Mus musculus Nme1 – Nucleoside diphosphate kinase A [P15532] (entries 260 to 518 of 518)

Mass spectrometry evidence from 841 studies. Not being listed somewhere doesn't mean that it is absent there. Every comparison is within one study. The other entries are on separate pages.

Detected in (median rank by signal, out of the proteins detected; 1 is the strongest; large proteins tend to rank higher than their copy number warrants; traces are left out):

forepaw; rank 930 of 3500 (1 study)
forebrain excitatory neurons; rank 1100 of 4700 (1 study)
Hoxb8-FL cells; rank 810 of 2600 (1 study)
cardiomyocytes; rank 1200 of 5800 (2 studies, 400 to 2000)
ileum; rank 1300 of 6100 (1 study)
intestinal smooth muscle; rank 500 of 960 (1 study)
synovial fluid cells; rank 910 of 3100 (1 study)
colonic mucus; rank 640 of 1500 (1 study)
middle cerebral artery; rank 540 of 1100 (1 study)
skin fibroblasts; rank 1200 of 5400 (1 study)
podocytes; rank 1200 of 5500 (2 studies, 900 to 1600)
Purkinje cells; rank 870 of 2600 (1 study)
rod photoreceptors; rank 550 of 1100 (1 study)
macrophages; rank 1300 of 5500 (2 studies, 480 to 2100)
lymph node fibroblastic reticular cells; rank 910 of 2800 (1 study)
right atrium; rank 1300 of 5500 (2 studies, 670 to 1900)
cortical astrocytes; rank 600 of 1200 (1 study)
proximal colon; rank 1400 of 5900 (1 study)
left ventricle; rank 1200 of 4800 (5 studies, 170 to 2000)
lung tumor-derived cells; rank 760 of 1800 (1 study)
distal colon; rank 1400 of 6000 (1 study)
lacrimal gland; rank 700 of 1500 (1 study)
AML12 cells; rank 1100 of 3900 (2 studies, 760 to 1500)
germinal vesicle oocytes; rank 1200 of 3800 (2 studies, 560 to 1800)
kidney medullary cells; rank 1300 of 4200 (1 study)
superior mesenteric artery; rank 960 of 2400 (1 study)
intestinal villus; rank 630 of 1000 (1 study)
embryo head; rank 1700 of 7400 (1 study)
E0771 cells; rank 1600 of 6000 (1 study)
mixed forebrain culture; rank 1200 of 3300 (1 study)
reticulocytes; rank 1000 of 2500 (1 study)
full-grown oocytes; rank 1300 of 3800 (2 studies, 850 to 1700)
MII oocytes; rank 1100 of 3000 (3 studies, 1100 to 1200)
left atrium; rank 1500 of 5300 (2 studies, 840 to 2200)
intestinal crypt (Paneth cell-enriched); rank 660 of 1000 (1 study)
cerebrospinal fluid; rank 950 of 1900 (3 studies, 290 to 1100)
liver sinusoidal endothelial cells; rank 1800 of 6500 (1 study)
rectus femoris muscle; rank 1100 of 2700 (1 study)
hippocampal slice culture; rank 930 of 1800 (1 study)
small intestine epithelium; rank 1500 of 4200 (2 studies, 1100 to 1800)
mesangial cells; rank 1300 of 3500 (1 study)
somites; rank 2000 of 7500 (1 study)
1-cell embryo; rank 1000 of 2000 (2 studies, 570 to 1500)
extensor digitorum longus muscle; rank 940 of 1600 (1 study)
2-cell embryo; rank 1000 of 1800 (2 studies, 510 to 1500)
bone marrow neutrophils; rank 1500 of 4000 (3 studies, 650 to 1500)
mammary xenograft tumor (Homo sapiens with Mus musculus); rank 2200 of 8100 (1 study)
cortical thymic epithelial cells; rank 1300 of 2900 (1 study)
thalamus; rank 1700 of 5200 (2 studies, 170 to 3300)
lung neutrophils; rank 1600 of 4200 (1 study)
trachea; rank 870 of 1300 (1 study)
anterior presomitic mesoderm; rank 2100 of 7500 (1 study)
kidney (Mus musculus with Mouse kidney parvovirus); rank 1100 of 2100 (1 study)
flexor digitorum brevis muscle; rank 1000 of 1700 (1 study)
urine; rank 1100 of 2000 (1 study)
aortic root; rank 1300 of 2400 (1 study)
late 2-cell embryo; rank 1900 of 5200 (2 studies, 920 to 2800)
splenic red pulp macrophages; rank 2100 of 6400 (1 study)
lung fibroblasts; rank 2200 of 7100 (1 study)
lens fiber cells; rank 1300 of 2300 (1 study)
peritoneal exudate cells; rank 1900 of 4700 (1 study)
pulmonary artery smooth muscle cells; rank 1300 of 2200 (1 study)
peritoneal mast cells; rank 1900 of 4700 (1 study)
aortic arch; rank 1200 of 1900 (2 studies, 1100 to 1400)
lymph node T cells; rank 2400 of 7000 (1 study)
hematopoietic stem cells; rank 2100 of 5100 (2 studies, 540 to 3600)
lineage-negative bone marrow cells; rank 1900 of 4000 (1 study)
posterior presomitic mesoderm; rank 2600 of 7400 (1 study)
KPK cells; rank 1900 of 3700 (1 study)
fibroblasts; rank 2600 of 6400 (2 studies, 620 to 4600)
late 1-cell embryo; rank 2500 of 5200 (2 studies, 1300 to 3600)
colon epithelium (Mus musculus with Citrobacter rodentium); rank 2800 of 6300 (1 study)
B16 cells; rank 2700 of 5600 (1 study)
heart infarct border zone; rank 1900 of 2900 (1 study)
glomerular endothelial cells; rank 2400 of 4000 (1 study)
gastric epithelial cells; rank 2600 of 4400 (1 study)
LLC cells; rank 3400 of 5500 (1 study)
ML-1 cells; rank 4600 of 7100 (1 study)

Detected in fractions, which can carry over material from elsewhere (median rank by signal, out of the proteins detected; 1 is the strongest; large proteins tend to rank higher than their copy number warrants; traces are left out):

hepatic stellate cells, cytosol; rank 2 of 3100 (1 study)
Tm1 cells, culture medium; rank 7 of 940 (1 study)
kidney, nuclear extract; rank 27 of 7200 (1 study)
small intestinal epithelial cells, cytosol; rank 26 of 4900 (1 study)
brain endothelial cells, culture medium; rank 17 of 2000 (1 study)
bone marrow neutrophils, neutrophil extracellular traps (Mus musculus with SFTS virus); rank 26 of 4200 (1 study)
gonadal white adipocytes, culture medium; rank 36 of 6900 (1 study)
Melan-a cells, culture medium; rank 13 of 850 (1 study)
C2C12 cells, cytoplasm; rank 38 of 6900 (1 study)
bone marrow, cytoplasm; rank 40 of 7300 (1 study)
embryonic stem cells, cytosol; rank 33 of 3300 (1 study)
cerebral cortex, cytosol; rank 55 of 8200 (1 study)
hippocampus, cytosol; rank 57 of 7800 (1 study)
brain and spinal cord, myelin; rank 45 of 4400 (1 study)
Neuro-2a cells, soluble fraction; rank 25 of 1300 (1 study)
lung, nuclear extract; rank 61 of 7400 (1 study)
brain, myelin; rank 18 of 600 (4 studies, 6 to 380)
mesothelial cells, cytosol; rank 48 of 4200 (1 study)
liver, nuclear extract; rank 67 of 6500 (1 study)
hepatic stellate cells, membranes; rank 60 of 3900 (1 study)
bone marrow neutrophils, neutrophil extracellular traps; rank 80 of 4600 (1 study)
stem cells, chromatin; rank 83 of 4300 (1 study)
T-cell blasts, T-cell immunological synaptosomes; rank 75 of 3300 (1 study)
cerebral cortex, synaptosomes; rank 120 of 8100 (1 study)
cytotoxic T cells, culture medium; rank 59 of 1000 (1 study)
brain endothelial cells, extracellular vesicles; rank 130 of 4900 (1 study)
3T3-J2 fibroblasts, culture medium; rank 68 of 1100 (1 study)
cultured cancer cell lines, extracellular vesicles; rank 77 of 1400 (1 study)
SCLC cells, extracellular vesicles; rank 100 of 2300 (1 study)
astrocytes, culture medium; rank 130 of 3400 (1 study)
tail tendon, soluble fraction; rank 110 of 2600 (1 study)
bone marrow-derived macrophages, culture medium; rank 77 of 1200 (1 study)
hippocampus, soluble fraction; rank 86 of 1500 (1 study)
bone marrow, membranes; rank 220 of 8500 (1 study)
cortical neuron neurites, neurites; rank 160 of 4500 (1 study)
pancreatic cancer cell lines, culture medium; rank 65 of 650 (1 study)
primary myoblasts, cytoplasm; rank 170 of 3800 (1 study)
Renca cells, extracellular vesicles; rank 81 of 840 (1 study)
brain, membranes; rank 170 of 3400 (3 studies, 120 to 1200)
cytotoxic T cells, extracellular vesicles; rank 74 of 590 (1 study)
liver, cytoplasm; rank 290 of 6600 (1 study)
spinal cord, insoluble fraction; rank 230 of 3800 (1 study)
pancreatic cancer cells, culture medium; rank 200 of 2800 (1 study)
brown adipose tissue, mitochondria; rank 260 of 4300 (1 study)
lung, soluble fraction; rank 180 of 1900 (1 study)
striatum, extracellular vesicles; rank 120 of 790 (1 study)
cortical neuron soma, soma; rank 320 of 5800 (1 study)
brain, synaptic vesicles; rank 240 of 3100 (1 study)
hippocampus, senile plaques; rank 74 of 250 (1 study)
small intestinal epithelial cells, membranes; rank 390 of 6400 (1 study)
brain, extracellular vesicles; rank 170 of 1200 (2 studies, 95 to 250)
embryonic fibroblasts, culture medium; rank 240 of 2300 (2 studies, 190 to 290)
sciatic nerve, myelin; rank 170 of 1000 (1 study)
brain microvessels, microvascular fragments; rank 520 of 9100 (1 study)
C2C12 cells, extracellular vesicles; rank 130 of 540 (1 study)
cerebral cortex, synaptoneurosomes; rank 260 of 2300 (1 study)
mesothelial cells, membranes; rank 440 of 6000 (1 study)
striatum, synaptosomes; rank 520 of 7800 (1 study)
cortical cultures, culture medium (Mus musculus with Human alphaherpesvirus 1); rank 300 of 2600 (1 study)
frontal cortex, synaptosomes; rank 320 of 3000 (1 study)
striatum, synaptic membranes; rank 310 of 2700 (2 studies, 180 to 440)
4T1 cells, microvesicles; rank 130 of 460 (1 study)
lung, insoluble fraction; rank 270 of 2000 (1 study)
T-cell blasts, exosomes; rank 340 of 3100 (1 study)
retina, membranes; rank 400 of 4200 (1 study)
B16-F10 cells, extracellular vesicles; rank 230 of 1300 (1 study)
cortical cultures, culture medium; rank 320 of 2500 (1 study)
embryonic stem cells, nuclear extract; rank 340 of 2700 (1 study)
striatum synaptosomes, synaptosomes; rank 330 of 2500 (1 study)
synaptosomes; rank 320 of 2300 (2 studies, 180 to 460)
hippocampus, synaptosomes; rank 440 of 4000 (4 studies, 170 to 910)
striatum, synaptic mitochondria; rank 230 of 1000 (1 study)
embryonic stem cells, chromatin; rank 660 of 7900 (1 study)
embryonic fibroblasts, cytoplasm; rank 330 of 2000 (1 study)
hepatocytes, culture medium; rank 280 of 1400 (1 study)
embryonic stem cells, nucleus; rank 490 of 4200 (1 study)
retina photoreceptor segments, photoreceptor segments; rank 430 of 3000 (1 study)
cortical neurons, membranes; rank 370 of 1900 (1 study)
iKras PDAC cells, OOPS organic phase; rank 440 of 2800 (1 study)
testis, 80S ribosomes; rank 370 of 1400 (1 study)
primary hepatocytes, insoluble fraction; rank 480 of 2200 (1 study)
C2C12 cells, nucleus; rank 800 of 5800 (1 study)
brain, synaptosomes; rank 450 of 1800 (1 study)
hippocampus, FACS-sorted mossy fiber synaptosomes; rank 530 of 2400 (1 study)
9091 pancreatic cancer cells, culture medium; rank 560 of 2700 (1 study)
retina outer nuclear layer, outer nuclear layer; rank 670 of 3200 (1 study)
inferior colliculus, synaptosome-enriched P2 fraction; rank 880 of 4700 (1 study)
induced regulatory T cells, cell surface; rank 620 of 2400 (1 study)
8661 pancreatic cancer cells, culture medium; rank 730 of 2600 (1 study)
MH-S cells, extracellular vesicles; rank 1000 of 4300 (1 study)
dermal microvascular endothelial cells, extracellular vesicles; rank 930 of 3300 (1 study)
liver, membranes; rank 1000 of 3500 (1 study)

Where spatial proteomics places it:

cytosol; E14TG2a cells, RAW264.7 cells
cytoplasm; liver

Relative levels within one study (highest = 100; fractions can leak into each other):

blastocyst 100, morula 66, 8-cell embryo 21, 4-cell embryo 14, down to metaphase II oocytes 8
thymus 100, spleen 79, lung 36, kidney 14
blastocyst 100, morula 91, 8-cell embryo 50, 4-cell embryo 32, down to late 1-cell embryo 15
cultured microglia 100, BV-2 cells 88, microglia 46
heart 100, kidney 85, brain 83, skeletal muscle 78, down to small intestine 23
fractions of neural stem cells: cytosol 100, whole 50, nucleus 7
fractions of 4T1 cells: motile vesicles 100, large extracellular vesicles 61, 2800 g pellet 59, blebbisomes 50, down to small extracellular vesicles 19

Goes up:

low-quality vs standard-quality feeder layer, medium at 16 h — conditioned medium of lethally irradiated mouse 3T3-J2 fibroblast feeder cells — 2x (n=3)
Lactobacillus reuteri lysate vs untreated, day 8 of differentiation — 3T3-L1 adipocytes differentiated in culture — 2.4x (n=4)
8-cell embryo vs 4-cell embryo — mouse oocytes and preimplantation embryos — 1.6x (n=3)
angiotensin II infusion vs saline — aorta segments of adult male Ldlr-/- mice — 1.6x (n=48)
smooth muscle Srf knockout vs Cre-negative control — whole aorta of Srf-floxed mice treated with tamoxifen — 1.6x (n=6)
LPS + IL-4 stimulation vs naive — primary B cells from mouse lymph nodes, activated in culture — 1.8x (n=3)
activated vs naive — primary B cells from mouse lymph nodes — 2.6x (n=3)
LPS and IL-4 (24 h) vs naive — CD19+ B cells sorted from lymph nodes of adult C57BL/6 mice — 2.1x (n=3)
anti-CD40 (40 h) vs naive — B cells purified from lymph nodes of adult C57BL/6 mice — 1.7x (n=3)
anti-CD40 + IL-4 (40 h) vs naive — B cells purified from lymph nodes of adult C57BL/6 mice — 2.3x (n=3)
anti-IgM (40 h) vs naive — B cells purified from lymph nodes of adult C57BL/6 mice — 2.2x (n=3)
anti-IgM + anti-CD40 (40 h) vs naive — B cells purified from lymph nodes of adult C57BL/6 mice — 2.3x (n=3); this study has 2 more such comparisons
blastocyst vs full-grown oocyte — blastocysts from C57BL/6J female x PWK/PhJ male mice, cultured in vitro from 8-cell embryos vs full-grown oocytes of C57BL/6J female mice — 4.4x (n=2)
5 days after Trypanosoma brucei brucei infection vs before infection, in control Black mice — blood plasma of C57BL/6 (Black) mice — 7x (n=4)
5 days after Trypanosoma brucei brucei infection vs before infection, in haptoglobin-knockout mice — blood plasma of haptoglobin-knockout mice — 4.6x (n=4)
insulin (10 nM, 6 h) vs untreated — conditioned serum-free medium of differentiated C2C12 myotubes — 1.6x (n=5)
RDEB vs wild type, 3-4 weeks old — forepaws of mice — 2.2x (n=3)
medium from Atg7 knockout adipocytes vs medium from wild type adipocytes, both on high-fat diet — medium conditioned for 24 h by gonadal white adipose tissue adipocytes from high-fat-diet-fed mice — 1.6x (n=4)
heterozygous Chchd10 mutant knock-in vs wild type — heart tissue of mice — 1.6x (n=4)
cardiac-specific Cox10 knockout vs wild type — heart of young mice — 1.5x (n=5)
Barth syndrome model vs wild type, both given solvent — heart tissue of mice — 2.3x (n=3)
AAV wild-type Rbm20 vs PBS, in wild-type mice — hearts of mice — 1.4x (n=4)
Pam3CSK4 (100 ng/mL, 6 h) vs untreated — immortalized bone-marrow-derived macrophages from mice — 1.6x (n=3)
4 weeks vs 1 week of age — kidney of C57BL/6J mice — 1.6x (n=10)
IMT vs vehicle, both on a chow diet — ultrapure mitochondria isolated from liver of adult male C57BL/6N mice on a chow diet — 1.7x (n=3)
hepatocyte Tsc1 knockout with RagA GTP vs wild type — livers of adult female mice after 24 h fasting — 1.5x (n=4)
high-fat diet with ethanol in drinking water vs untreated — peptidisc membrane protein library from liver of mice — 2.3x (n=3)
hepatocyte-specific Atg7 knockout vs control — cytoplasmic fraction of livers from 3-month-old C57BL/6 mice — 1.5x
IgE and IL-4 vs untreated — cultured primary mouse mast cells — 1.5x (n=4)
IgE, IL-4 and IL-33 vs untreated — cultured primary mouse mast cells — 1.6x (n=4)
day 21 vs day 7 of osteogenic differentiation — matrix vesicles isolated from extracellular matrix of MC3T3-E1 mouse osteoblast cultures — 1.8x (n=3)
4F mini-oocytes (day 21) vs in vivo fully grown oocytes — oocyte-like cells (mini-oocytes) induced in culture from mouse embryonic stem cells vs fully grown oocytes collected from ovaries of mice — 2.2x (n=3)
8F mini-oocytes (day 21) vs in vivo fully grown oocytes — oocyte-like cells (mini-oocytes) induced in culture from mouse embryonic stem cells vs fully grown oocytes collected from ovaries of mice — 2.6x (n=3)
morula vs 8-cell embryo — mouse oocytes and pre-implantation embryos, zona pellucida removed — 3x (n=2)
morula vs 8-cell embryo — mouse oocytes and preimplantation embryos — 1.7x (n=3)
24 h activation with anti-CD3/CD28 vs resting, young mice — naive CD4+ T cells purified from spleens of mice — 1.7x (n=3)
valinomycin vs vehicle — mouse NIH-3T3 fibroblasts — 3.3x (n=3)
beta-cell Vps41 knockout vs floxed control — pancreatic islets of female mice — 1.5x (n=3)
beta-cell Atg7 knockout vs littermate control — islets of Langerhans from young adult mice — 1.3x (n=3)
Pkp2 conditional knockout vs control — right ventricle of mice — 1.6x (n=5)

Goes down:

trametinib plus nintedanib (7 days) vs untreated — secreted proteins in concentrated culture supernatant of mouse 9091 pancreatic cancer cells — 1.5x (n=3)
H. pylori gavage (4 weeks) vs water gavage — serum of mice — 1.8x (n=6)
insulin glargine vs vehicle, in Atm knockout — cerebellum of adult mice — 1.6x (n=3)
2iL to serum/LIF for 1 day vs 2iL — mouse E14Tg2a embryonic stem cells — 1.5x (n=3)
microgravity vs artificial 1 g, both during spaceflight — femoral diaphysis of C57BL/6J mice flown on the International Space Station — 2.8x (n=5)
LPS (6 h) vs untreated — immortalized mouse macrophages (wild type) — 2.1x (n=3)
LPS (24 h) vs untreated — immortalized mouse macrophages (wild type) — 1.8x (n=3)
LPS (6 h) vs untreated, in MARCKS knockout cells — immortalized mouse macrophages with CRISPR MARCKS knockout — 2.1x (n=3)
LPS (24 h) vs untreated, in MARCKS knockout cells — immortalized mouse macrophages with CRISPR MARCKS knockout — 2x (n=3)
high-fat diet-induced obesity vs chow-fed control — inguinal white adipose tissue of adult male C57BL/6J mice — 1.9x (n=5)
unilateral ureteral obstruction vs sham operation — kidney of adult mice — 1.6x (n=5)
postnatal day 5 vs day 2 — oocytes isolated from mouse ovaries — 1.7x (n=6)
IFN-γ activation vs resting — phagosomes isolated from RAW264.7 mouse macrophages — quantified only in resting (n=3)
Mycobacterium abscessus infection vs uninfected — microvesicles isolated from culture medium of mouse RAW 264.7 macrophages — 1.9x (n=3)
glutamatergic neuron-specific Fbxo7 knockout vs wild type — synaptic membrane fraction from striatum of mice — 1.7x (n=3)

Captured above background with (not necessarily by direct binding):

β17-mCherry pull-down vs mCherry alone — anti-mCherry immunoprecipitates from lentivirally transduced primary cortical neurons of mouse embryos cultured in vitro — quantified only in β17 bait (n=4)
TET1 pull-down from wild-type cells vs Tet1 knockout cells — anti-TET1 ChIP-MS pull-downs from mouse embryonic stem cells grown in serum plus LIF — quantified only in wild type (n=3)
TRF2 ChIP vs IgG ChIP — ChIP pull-downs of crosslinked chromatin from mouse R1E embryonic stem cells — quantified only in TRF2 ChIP (n=4)
EU-labelled vs no-EU control, 2 h of NANOG degradation — EU-RNA click-chemistry pull-downs from mouse embryonic stem cells — 2.7x (n=3)
EU-labelled vs no-EU control, 6 h of NANOG degradation — EU-RNA click-chemistry pull-downs from mouse embryonic stem cells — 2.6x (n=3)
B2 SINE 5' fragment RNA pull-down vs biotin-only pull-down — sciatic nerve axoplasm of mice, pulled down with biotinylated RNA — 5.2x (n=3)
B2 SINE 3' fragment RNA pull-down vs biotin-only pull-down — sciatic nerve axoplasm of mice, pulled down with biotinylated RNA — 2.8x (n=3)

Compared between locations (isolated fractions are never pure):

MoVes vs small EVs — extracellular vesicles from mouse 4T1 breast cancer cells — 6x higher (n=3)
isolated brain endothelial cells vs full brain tissue — Mus musculus — 5.3x lower (n=4)
cerebellum vs hippocampus, males — Mus musculus synaptic membranes — 5x higher (n=4)
kidney vs liver, ZT4 — Mus musculus nuclear extract — 1.7x higher (n=3)
kidney vs liver, ZT7 — Mus musculus nuclear extract — 1.8x higher (n=3)
liver vs brain — Mus musculus — 1.3x lower (n=2)
lung vs kidney — Mus musculus — 2.3x higher (n=3)
mesangial cells vs endothelial cells — Mus musculus — 4.2x higher (n=5)
nucleus vs whole cell input — mouse neural stem cells — 6.8x lower (n=4)
nucleus vs cytosol — mouse neural stem cells — 13x lower (n=4)
pDC vs cDC2 — Mus musculus — 1.6x higher (n=4)
podocytes vs endothelial cells — Mus musculus — 2.6x higher (n=5)
outer nuclear layer vs photoreceptor segments, in control mice — Mus musculus — 1.9x lower (n=6)
TIS vs parental cell lysate — Mus musculus T-cell blasts — 4.6x higher (n=3)
exosomes vs parental cell lysate — Mus musculus T-cell blasts — 15x higher (n=3)
telencephalon vs cerebellum — Mus musculus — 1.5x higher (n=4)

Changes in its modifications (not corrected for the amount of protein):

S122 phosphorylation (P15532): ruxolitinib and EPO vs EPO alone, wild-type JAK2 — mouse Ba/F3 pro-B cells expressing JAK2 — quantified only in WT EPO (n=4)